**SAOUHSC_02620, DUF805 domain-containing protein, Staphylococcus aureus**

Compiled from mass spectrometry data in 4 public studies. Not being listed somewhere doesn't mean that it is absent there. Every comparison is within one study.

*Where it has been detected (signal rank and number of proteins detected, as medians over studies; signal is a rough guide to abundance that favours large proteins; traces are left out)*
- cultured cells	rank 910 of 1600 (3 studies, 910 to 1000)

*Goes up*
- monensin-resistant mutant 1 vs susceptible parent strain, in Staphylococcus aureus USA300 JE2 strains grown in Mueller-Hinton broth: 1.4× (n=2)
- monensin-resistant mutant 4 vs susceptible parent strain, in Staphylococcus aureus USA300 JE2 strains grown in Mueller-Hinton broth: 1.4× (n=2)

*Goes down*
- monensin-resistant mutant 3 vs susceptible parent strain, in Staphylococcus aureus USA300 JE2 strains grown in Mueller-Hinton broth: 1.4× (n=2)
- 3.13 µM I16 vs DMSO, exponential phase, in Staphylococcus aureus NCTC 8325 cultures in exponential growth phase: 2.3× (n=3)
- 3.13 µM I16 vs DMSO, stationary phase, in Staphylococcus aureus NCTC 8325 cultures in stationary growth phase: 3× (n=3)